## Streptomyces coelicolor Serine/threonine-protein kinase PkaB (pkaB)

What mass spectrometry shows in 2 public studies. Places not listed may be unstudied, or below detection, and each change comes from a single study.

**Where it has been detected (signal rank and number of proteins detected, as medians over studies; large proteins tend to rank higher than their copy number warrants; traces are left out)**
  cultured cells  rank 1200 of 1700 (1 study)

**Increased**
  Streptomyces coelicolor colonies grown on SFM agar | strain 2H1I vs wild type | quantified only in 2H1I (n=3)
  Streptomyces coelicolor colonies grown on SFM agar | strain 8H1B vs wild type | quantified only in 8H1B (n=3)
  Streptomyces coelicolor colonies grown on SFM agar | strain 9H1B vs wild type | quantified only in 9H1B (n=3)

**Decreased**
  mycelium of Streptomyces coelicolor M1152 from batch fermentations | 65 h vs 33 h after inoculation (after vs before phosphate depletion) | quantified only in M1152 33 h (n=3)